# VNN1, Pantetheinase in Felis catus [A0ABI7XC02]

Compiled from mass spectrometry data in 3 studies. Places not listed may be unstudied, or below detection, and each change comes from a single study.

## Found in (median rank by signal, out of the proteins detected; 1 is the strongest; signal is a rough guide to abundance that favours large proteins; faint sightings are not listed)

blood serum — rank 210 of 1600 (1 study)
renal cortex — rank 890 of 2600 (1 study)
connective tissue — rank 810 of 1800 (1 study)
renal medulla — rank 1200 of 2400 (1 study)